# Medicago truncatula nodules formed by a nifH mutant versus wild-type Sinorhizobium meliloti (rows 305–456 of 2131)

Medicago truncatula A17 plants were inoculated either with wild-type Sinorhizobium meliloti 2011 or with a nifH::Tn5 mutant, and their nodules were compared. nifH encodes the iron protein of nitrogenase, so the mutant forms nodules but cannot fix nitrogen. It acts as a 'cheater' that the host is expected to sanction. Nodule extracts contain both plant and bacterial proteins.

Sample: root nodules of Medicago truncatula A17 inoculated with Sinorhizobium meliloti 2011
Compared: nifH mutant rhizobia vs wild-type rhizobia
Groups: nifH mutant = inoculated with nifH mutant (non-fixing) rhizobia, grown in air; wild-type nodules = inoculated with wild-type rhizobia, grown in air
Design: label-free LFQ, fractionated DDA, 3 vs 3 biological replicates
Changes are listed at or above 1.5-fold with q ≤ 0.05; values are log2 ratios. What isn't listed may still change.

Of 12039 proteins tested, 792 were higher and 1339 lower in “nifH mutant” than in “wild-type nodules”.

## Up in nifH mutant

| Gene or accession | Protein id | Protein | Organism | Log2 fold change | Replicates agreeing |
| --- | --- | --- | --- | --- | --- |
| MTR_4g046807 | A0A072UJP9 | Nodule Cysteine-Rich (NCR) secreted peptide | Medicago truncatula | +1.2 | 3/3 |
| A0A072UP47 | A0A072UP47 | ERD (Early-responsive to dehydration stress) family protein | Medicago truncatula | +1.2 | 3/3 |
| A0A072V609 | A0A072V609 | Chromodomain helicase DNA-binding protein, putative | Medicago truncatula | +1.2 | 3/3 |
| 11426366 | G7JK82 | Putative methylsterol monooxygenase | Medicago truncatula | +1.2 | 2/2 |
| 11414166 | G7I515 | Phenylalanine ammonia-lyase | Medicago truncatula | +1.2 | 3/3 |
| HPD | Q56H33 | 4-hydroxyphenylpyruvate dioxygenase | Medicago truncatula | +1.2 | 3/3 |
| 25493854 | I3S9Q8 | DUF538 family protein | Medicago truncatula | +1.2 | 3/3 |
| 11433997 | G7K3V0 | Queuosine salvage protein | Medicago truncatula | +1.2 | 3/3 |
| 11428800 | G7K379 | Glycosyltransferase | Medicago truncatula | +1.2 | 3/3 |
| 25480363 | A0A072TGG6 | Stress responsive A/B barrel domain protein | Medicago truncatula | +1.2 | 3/3 |
| ID:35937372 | ID:35937372 | Putative deoxyribose ABC transporter,periplasmic solute-binding protein | Sinorhizobium meliloti | +1.2 | 3/3 |
| B7FLS1 | B7FLS1 | Putative SNARE associated golgi family protein | Medicago truncatula | +1.2 | 3/3 |
| G7IM41 | G7IM41 | Phloem filament protein PP1 | Medicago truncatula | +1.2 | 3/3 |
| ID:35968268 | ID:35968268 | Putative dimethylglycine dehydrogenase | Sinorhizobium meliloti | +1.2 | 3/3 |
| gpt | gpt | putative xanthine-guanine phosphoribosyltransferase | Sinorhizobium meliloti | +1.2 | 3/3 |
| 11439650 | G7IN02 | Plasma membrane ATPase | Medicago truncatula | +1.2 | 3/3 |
| 11428623 | G7L7K0 | Lipoxygenase | Medicago truncatula | +1.2 | 3/3 |
| G7K3F2 | G7K3F2 | LRR receptor-like kinase | Medicago truncatula | +1.2 | 3/3 |
| A0A072UWF6 | A0A072UWF6 | Proton-dependent oligopeptide transport family protein | Medicago truncatula | +1.2 | 3/3 |
| 25493521 | I3T8S7 | Metal transporter Nramp3 protein | Medicago truncatula | +1.2 | 3/3 |
| 25498637 | A0A072UB35 | Glutathione S-transferase, amino-terminal domain protein | Medicago truncatula | +1.2 | 3/3 |
| 11444338 | G7JIL2 | Papain family cysteine protease | Medicago truncatula | +1.2 | 3/3 |
| 11415386 | G7IH34 | Translation elongation factor EF-2 subunit | Medicago truncatula | +1.2 | 3/3 |
| 11432966 | G7L619 | Purple acid phosphatase | Medicago truncatula | +1.2 | 3/3 |
| 11444739 | B7FI39 | 12-oxophytodienoate reductase-like protein | Medicago truncatula | +1.2 | 3/3 |
| G7KKB8 | G7KKB8 | OPT family oligopeptide transporter | Medicago truncatula | +1.1 | 3/3 |
| 25479420 | A0A072TJQ1 | Equilibrative nucleoside transporter 6 | Medicago truncatula | +1.1 | 3/3 |
| A0A072TRM2 | A0A072TRM2 | LRR receptor-like kinase | Medicago truncatula | +1.1 | 3/3 |
| 25493270 | A0A072UPB6 | Ubiquinol oxidase | Medicago truncatula | +1.1 | 3/3 |
| A0A072UES5 | A0A072UES5 | S-acyltransferase | Medicago truncatula | +1.1 | 3/3 |
| 25489024 | A0A072UWF5 | Eukaryotic aspartyl protease family protein | Medicago truncatula | +1.1 | 3/3 |
| 25500880 | A0A072TZC6 | Gibberellin 2-beta-dioxygenase | Medicago truncatula | +1.1 | 2/2 |
| G7KJE7 | G7KJE7 | Sesquiterpene synthase | Medicago truncatula | +1.1 | 3/3 |
| ID:35915252 | ID:35915252 | conserved exported protein of unknown function | Sinorhizobium meliloti | +1.1 | 3/3 |
| 11424424 | G7I8H9 | Dirigent protein | Medicago truncatula | +1.1 | 3/3 |
| 25484761 | A0A072VYS9 | Glutathione S-transferase, amino-terminal domain protein | Medicago truncatula | +1.1 | 3/3 |
| A0A072UC91 | A0A072UC91 | Lipid phosphate phosphatase-like protein | Medicago truncatula | +1.1 | 3/3 |
| exoW | exoW | Glucosyltransferase | Sinorhizobium meliloti | +1.1 | 3/3 |
| A0A072TMJ9 | A0A072TMJ9 | Non-specific phospholipase C4 | Medicago truncatula | +1.1 | 3/3 |
| 11408160 | G7KRI0 | C2H2 type zinc finger protein | Medicago truncatula | +1.1 | 3/3 |
| 25482000 | A0A072VED4 | Vacuolar-processing enzyme | Medicago truncatula | +1.1 | 3/3 |
| ID:35938082 | ID:35938082 | Putative sugar uptake ABC transporter periplasmic solute-binding protein precursor | Sinorhizobium meliloti | +1.1 | 3/3 |
| G7KIV2 | G7KIV2 | Senescence-associated protein | Medicago truncatula | +1.1 | 3/3 |
| 25490244 | A0A072V2F5 | WAT1-related protein | Medicago truncatula | +1.1 | 3/3 |
| MTR_7g102155 | G7L3W5 | Late nodulin | Medicago truncatula | +1.1 | 2/2 |
| bkdB | bkdB | putative lipoamide acyltransferase component of branched-chain alpha-keto acid dehydrogenase complex protein | Sinorhizobium meliloti | +1.1 | 3/3 |
| G7J9Z8 | G7J9Z8 | 2-nitropropane dioxygenase-like protein | Medicago truncatula | +1.1 | 3/3 |
| 25496525 | A0A072UAF6 | NAD(P)-binding rossmann-fold protein | Medicago truncatula | +1.1 | 3/3 |
| MtPT6 | B2G3Q0 | High affinity inorganic phosphate transporter | Medicago truncatula | +1.1 | 3/3 |
| ID:35966719 | ID:35966719 | Conserved hypothetical signal peptide protein containing a peptidoglycan-binding LysM domain | Sinorhizobium meliloti | +1.1 | 3/3 |
| 11436511 | G7LIV9 | Auxin response factor | Medicago truncatula | +1.1 | 2/2 |
| 11417697 | G7IW39 | NADPH:quinone oxidoreductase-like protein | Medicago truncatula | +1.1 | 3/3 |
| 11444744 | A2Q3E0 | DNA-directed RNA polymerase I, II | Medicago truncatula | +1.1 | 3/3 |
| MTR_2g073560 | A0A072VAD0 | Cysteine-rich RLK (Receptor-like kinase) protein | Medicago truncatula | +1.1 | 3/3 |
| glnK | glnK | putative nitrogen regulatory protein PII 2 | Sinorhizobium meliloti | +1.1 | 3/3 |
| 11423678 | G7JAD5 | Like-COV protein | Medicago truncatula | +1.1 | 3/3 |
| G7LHZ7 | G7LHZ7 | Glutathione peroxidase | Medicago truncatula | +1.1 | 3/3 |
| 25485381 | I3SK49 | Plant basic secretory protein (BSP) family protein | Medicago truncatula | +1.1 | 3/3 |
| 11446868 | G7L022 | Dolichyl-phosphate beta-glucosyltransferase | Medicago truncatula | +1.1 | 3/3 |
| 25496609 | B7FN38 | Kunitz type trypsin inhibitor / Alpha-fucosidase | Medicago truncatula | +1.1 | 3/3 |
| fad | fad | Putative outer membrane protein | Sinorhizobium meliloti | +1.1 | 3/3 |
| ID:35937676 | ID:35937676 | Putative endoribonuclease | Sinorhizobium meliloti | +1.1 | 3/3 |
| A2Q3I4 | A2Q3I4 | General substrate transporter | Medicago truncatula | +1.1 | 3/3 |
| 25498091 | A0A072TY09 | DNA polymerase | Medicago truncatula | +1.1 | 3/3 |
| 25494497 | A0A072UNH2 | Chalcone and stilbene synthase family protein | Medicago truncatula | +1.1 | 3/3 |
| 25486477 | A0A072VHB6 | Mechanosensitive ion channel protein | Medicago truncatula | +1.1 | 2/2 |
| 11435265 | G7L4W6 | Glycosyltransferase | Medicago truncatula | +1.1 | 3/3 |
| 11442282 | G7J2T2 | Monomeric form sarcosine oxidase | Medicago truncatula | +1.1 | 3/3 |
| 25487044 | A0A072VAJ1 | Glutathione S-transferase, amino-terminal domain protein | Medicago truncatula | +1.1 | 3/3 |
| G7L9F6 | G7L9F6 | Dirigent protein | Medicago truncatula | +1.1 | 3/3 |
| 11408591 | G7K2K1 | Transmembrane protein, putative | Medicago truncatula | +1.1 | 3/3 |
| rhtA | rhtA | RhtA rhizobactin transporter | Sinorhizobium meliloti | +1.1 | 3/3 |
| MTR_1g099280 | A0A072VNR4 | ABC transporter-like family-protein | Medicago truncatula | +1.1 | 3/3 |
| 11445037 | G7J150 | Papain family cysteine protease | Medicago truncatula | +1.1 | 3/3 |
| ID:35969165 | ID:35969165 | Transposase for insertion sequence element ISRm3 | Sinorhizobium meliloti | +1.1 | 3/3 |
| 25492826 | I3T063 | 60S ribosomal protein L7a | Medicago truncatula | +1.1 | 3/3 |

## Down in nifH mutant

| Gene or accession | Name | Organism | Log2 fold change | Replicates agreeing |
| --- | --- | --- | --- | --- |
| ID:35968196 | Putative periplasmic binding ABC transporter | Sinorhizobium meliloti | -1.5 | 3/3 |
| ID:35918641 | Putative transcription regulator | Sinorhizobium meliloti | -1.5 | 3/3 |
| 11406606 | Leghemoglobin Lb120-1 | Medicago truncatula | -1.5 | 3/3 |
| ID:35973280 | hypothetical protein | Sinorhizobium meliloti | -1.5 | 3/3 |
| 11409538 | Putative NAD(P)H oxidase (H(2)O(2)-forming) | Medicago truncatula | -1.5 | 3/3 |
| MTR_3g055480 | Calmodulin-like protein 6b | Medicago truncatula | -1.5 | 3/3 |
| dusB | tRNA-dihydrouridine synthase B | Sinorhizobium meliloti | -1.5 | 3/3 |
| hisX | Histidine ABC transporter,periplasmic solute-binding protein | Sinorhizobium meliloti | -1.5 | 3/3 |
| thrC1 | putative threonine synthase | Sinorhizobium meliloti | -1.5 | 3/3 |
| G7L5N3 | O-acyltransferase WSD1-like protein | Medicago truncatula | -1.5 | 3/3 |
| 11417982 | Histidine kinase-, DNA gyrase B | Medicago truncatula | -1.5 | 3/3 |
| 11433048 | Annexin | Medicago truncatula | -1.5 | 3/3 |
| MTR_8g012690 | Defensin-like protein | Medicago truncatula | -1.5 | 3/3 |
| 11434610 | Phloem protein 2-B11 | Medicago truncatula | -1.5 | 3/3 |
| ID:35918816 | Hypothetical protein | Sinorhizobium meliloti | -1.5 | 3/3 |
| 25501589 | Putative transcription factor WD40-like family | Medicago truncatula | -1.5 | 3/3 |
| ID:35967812 | Putative beta-xylosidase | Sinorhizobium meliloti | -1.5 | 3/3 |
| ID:35967984 | Hypothetical protein | Sinorhizobium meliloti | -1.5 | 3/3 |
| ID:35936217 | Putative transcriptional regulator | Sinorhizobium meliloti | -1.5 | 3/3 |
| ID:35967688 | Putative ABC transporter ATP-binding transmembrane protein | Sinorhizobium meliloti | -1.5 | 3/3 |
| agpD | ABC-type alpha-galactoside transport system,duplicated ATPase component | Sinorhizobium meliloti | -1.4 | 3/3 |
| MTR_3g052100 | Nodule Cysteine-Rich (NCR) secreted peptide | Medicago truncatula | -1.4 | 3/3 |
| 11433980 | ARO1-like protein 1 | Medicago truncatula | -1.4 | 2/2 |
| phoB | Phosphate regulon transcriptional regulatory protein | Sinorhizobium meliloti | -1.4 | 3/3 |
| thtR | Putative exported sulfurtransferase,Rhodanese protein | Sinorhizobium meliloti | -1.4 | 3/3 |
| 11410333 | Long-chain-fatty-acid CoA ligase (AMP-forming) | Medicago truncatula | -1.4 | 3/3 |
| ID:35973244 | hypothetical protein | Sinorhizobium meliloti | -1.4 | 3/3 |
| ID:35967429 | Hypothetical protein | Sinorhizobium meliloti | -1.4 | 3/3 |
| ID:35967257 | hypothetical protein | Sinorhizobium meliloti | -1.4 | 3/3 |
| ppx1 | Putative exopolyphosphatase | Sinorhizobium meliloti | -1.4 | 3/3 |
| 25492384 | Carboxypeptidase | Medicago truncatula | -1.4 | 3/3 |
| Q2HVD1 | Calmodulin-binding family protein | Medicago truncatula | -1.4 | 3/3 |
| guaD2 | Putative guanine deaminase | Sinorhizobium meliloti | -1.4 | 3/3 |
| Q1SL04 | Putative small GTPase superfamily, P-loop containing nucleoside triphosphate hydrolase | Medicago truncatula | -1.4 | 3/3 |
| ID:35967888 | hypothetical protein | Sinorhizobium meliloti | -1.4 | 3/3 |
| cysN | Putative sulfate adenylate transferase cysteine biosynthesis protein | Sinorhizobium meliloti | -1.4 | 3/3 |
| ID:35916720 | Putative oxidoreductase | Sinorhizobium meliloti | -1.4 | 3/3 |
| 11442068 | Uncharacterized protein | Medicago truncatula | -1.4 | 2/2 |
| thrA | putative homoserine dehydrogenase | Sinorhizobium meliloti | -1.4 | 3/3 |
| ID:35968704 | hypothetical protein,contains a peptidyl-prolyl cis-trans isomerase signature | Sinorhizobium meliloti | -1.4 | 3/3 |
| betA | Choline dehydrogenase CHD oxidoreductase flavoprotein FAD membrane | Sinorhizobium meliloti | -1.4 | 3/3 |
| leuD | putative 3-isopropylmalate dehydratase small subunit | Sinorhizobium meliloti | -1.4 | 3/3 |
| MTR_3g069870 | Nodule Cysteine-Rich (NCR) secreted peptide | Medicago truncatula | -1.4 | 2/2 |
| nod25 | Nodulin-25 | Medicago truncatula | -1.4 | 3/3 |
| ID:35966077 | hypothetical protein | Sinorhizobium meliloti | -1.4 | 3/3 |
| 11423461 | Glutathione S-transferase, amino-terminal domain protein | Medicago truncatula | -1.4 | 3/3 |
| ehuA | ABC-type ectoine/hydroxyectoine transport system,ATP binding protein | Sinorhizobium meliloti | -1.4 | 3/3 |
| cyaG1 | Putative adenylate/guanylate cyclase | Sinorhizobium meliloti | -1.4 | 3/3 |
| ID:35968750 | hypothetical protein | Sinorhizobium meliloti | -1.4 | 3/3 |
| G7LC99 | BolA family transcriptional regulator | Medicago truncatula | -1.4 | 2/2 |
| MTR_3g069830 | Nodule Cysteine-Rich (NCR) secreted peptide | Medicago truncatula | -1.4 | 3/3 |
| ID:35916845 | hypothetical protein | Sinorhizobium meliloti | -1.4 | 3/3 |
| ID:35967668 | putative transmembrane protein | Sinorhizobium meliloti | -1.4 | 3/3 |
| lpxA | putative acyl-[acyl-carrier-protein]--UDP-N-acetyl glucosamine O-acyltransferase (UDP-N-acetylglucosamine acyltransferase) | Sinorhizobium meliloti | -1.4 | 3/3 |
| ID:35919027 | hypothetical protein | Sinorhizobium meliloti | -1.4 | 3/3 |
| ID:35973372 | Putative amino acid-binding periplasmic ABC transporter | Sinorhizobium meliloti | -1.4 | 3/3 |
| cspA4 | Cold shock protein | Sinorhizobium meliloti | -1.4 | 3/3 |
| ilvE2 | Putative aminotransferase | Sinorhizobium meliloti | -1.4 | 3/3 |
| ID:35966773 | Putative ABC transporter ATP-binding protein | Sinorhizobium meliloti | -1.4 | 3/3 |
| cspA6 | CspA6 cold shock protein | Sinorhizobium meliloti | -1.4 | 3/3 |
| ispDF | 2-C-methyl-D-erythritol 4-phosphate cytidylyltransferase / 2C-methyl-D-erythritol 2,4-cyclodiphosphate synthase | Sinorhizobium meliloti | -1.4 | 3/3 |
| ID:35967526 | hypothetical protein | Sinorhizobium meliloti | -1.4 | 3/3 |
| 25482611 | Xyloglucan endotransglucosylase/hydrolase | Medicago truncatula | -1.4 | 2/2 |
| 25491343 | Cytochrome C oxidase subunit 5b | Medicago truncatula | -1.4 | 3/3 |
| clpB | putative ATP-dependent protease (heat shock protein) | Sinorhizobium meliloti | -1.4 | 3/3 |
| ID:35966522 | hypothetical protein | Sinorhizobium meliloti | -1.4 | 3/3 |
| 25499489 | BEL1-related homeotic protein | Medicago truncatula | -1.4 | 3/3 |
| ID:35968697 | hypothetical protein | Sinorhizobium meliloti | -1.4 | 3/3 |
| ID:35937504 | ABC transporter,ATP-binding protein,likely transports mannose,L-lyxose,glucose and sorbose | Sinorhizobium meliloti | -1.4 | 3/3 |
| 25479953 | DUF642 family protein | Medicago truncatula | -1.4 | 3/3 |
| rnk1 | Putative regulator of nucleoside diphosphate kinase | Sinorhizobium meliloti | -1.4 | 3/3 |
| MTR_7g037690 | Nodule Cysteine-Rich (NCR) secreted peptide | Medicago truncatula | -1.4 | 3/3 |
| ID:35966477 | hypothetical protein | Sinorhizobium meliloti | -1.4 | 3/3 |
| 25499931 | Metacaspase-like protein | Medicago truncatula | -1.3 | 3/3 |
| ID:35973262 | Oxidoreductase | Sinorhizobium meliloti | -1.3 | 2/2 |
| leuA2 | Putative 2-isopropylmalate synthase | Sinorhizobium meliloti | -1.3 | 3/3 |